**Mus musculus Tmem242 Transmembrane protein 242**

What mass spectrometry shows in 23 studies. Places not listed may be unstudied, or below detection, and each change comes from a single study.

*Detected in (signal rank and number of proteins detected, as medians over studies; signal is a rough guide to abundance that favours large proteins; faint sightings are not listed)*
• heart | #2600 of 5400 (2 studies, 2600 to 2700)
• right ventricle | #2500 of 4900 (1 study)
• brown adipose tissue | #3200 of 5700 (4 studies, 1600 to 4400)
• cardiomyocytes | #3300 of 5800 (2 studies, 2800 to 3700)
• adipose tissue | #3900 of 6500 (1 study)
• primary neurons | #5100 of 9200 (1 study)
• retina | #4700 of 7700 (1 study)
• kidney | #4900 of 7400 (3 studies, 490 to 7300)
• embryonic fibroblasts | #5400 of 9000 (1 study)

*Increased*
• CD3/CD28 activation for 24 h vs non-stimulated, empty vector, in primary CD4+ T cells from mice transduced with an empty vector: 5× (n=4)
• CD3/CD28 activation for 48 h vs non-stimulated, empty vector, in primary CD4+ T cells from mice transduced with an empty vector: 5.5× (n=4)
• CD3/CD28 stimulation for 48 h vs not stimulated, Foxk1 knockout, in CD8+ T cells from wild-type mice: quantified only in KO 48 h (n=4)
• 4 weeks vs 1 week of age, in kidney of C57BL/6J mice: 2× (n=10)
• IMT vs vehicle, both on a chow diet, in ultrapure mitochondria isolated from liver of adult male C57BL/6N mice on a chow diet: 3.2× (n=3)
• liver-specific Lonp1 knockout vs wild type, in liver of mice: 2.4× (n=3)
• cold (5 °C) vs thermoneutral (30 °C), 3 weeks, in subcutaneous white adipose tissue of male C57BL/6J mice: quantified only in sWAT cold (n=5)

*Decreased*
• Myc knockout vs control, in splenic follicular B cells from mice, sorted and activated in culture with anti-IgM and IL-4 for 24 h: quantified only in Control (n=3)
• C. rodentium-attached vs non-attached cells, wild-type infection at 6 dpi, in EpCAM+ colonic epithelial cells sorted from distal colon of C57BL/6 mice: 1.6× (n=3)
• C. rodentium-attached vs non-attached cells, CRM12 infection at 6 dpi, in EpCAM+ colonic epithelial cells sorted from distal colon of C57BL/6 mice: 1.4× (n=3)
• 6-AN/Cys@ZIF-8 (24 h) vs untreated, in mouse Hepa1-6 hepatoma cells: 1.5× (n=4)